Os04g0105700 (OSJNBb0004G23.6 protein), Oryza sativa [Q84VC9]

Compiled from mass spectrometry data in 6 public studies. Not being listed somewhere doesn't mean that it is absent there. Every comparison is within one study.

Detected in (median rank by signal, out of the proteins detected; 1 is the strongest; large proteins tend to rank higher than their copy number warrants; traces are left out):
* shoot: rank 890 of 4300 (1 study)
* shoot (Oryza sativa with Rhizoctonia solani): rank 910 of 4300 (1 study)
* leaf: rank 1300 of 6800 (4 studies, 490 to 4500)
* seedling: rank 1200 of 4200 (1 study)

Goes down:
* 150 mM NaCl (12 h) vs untreated [leaves of two-week-old hydroponically grown rice plants]: 1.5× (n=3)